**Leishmania donovani ATP-binding cassette protein subfamily A, member 2, putative (LDBPK_111210) [E9BAV9]**

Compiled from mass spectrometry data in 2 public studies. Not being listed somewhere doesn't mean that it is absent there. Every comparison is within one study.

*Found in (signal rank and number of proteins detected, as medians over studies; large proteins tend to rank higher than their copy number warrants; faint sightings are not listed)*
axenic amastigotes  no. 1100 of 2500 (1 study)

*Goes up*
Leishmania donovani ornithine decarboxylase deletion (del-odc) promastigotes; 24 h putrescine starvation vs putrescine-supplemented 0 h: 1.5x (n=3)
Leishmania donovani ornithine decarboxylase deletion (del-odc) promastigotes; 48 h putrescine starvation vs putrescine-supplemented 0 h: 1.9x (n=3)
Leishmania donovani spermidine synthase deletion (del-spdsyn) promastigotes; 48 h spermidine starvation vs spermidine-supplemented 0 h: 1.4x (n=3)